Chromodomain-helicase-DNA-binding protein 4 (CHD4), Chlorocebus sabaeus

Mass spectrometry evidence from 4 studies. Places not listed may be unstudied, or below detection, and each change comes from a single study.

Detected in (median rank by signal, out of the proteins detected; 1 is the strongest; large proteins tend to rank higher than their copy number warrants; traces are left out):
  COS-7 cells; no. 660 of 7900 (1 study)
  Vero E6 cells (Chlorocebus sabaeus with Severe acute respiratory syndrome coronavirus 2); no. 510 of 4400 (3 studies, 420 to 1000)
  Vero E6 cells; no. 820 of 5100 (2 studies, 380 to 1300)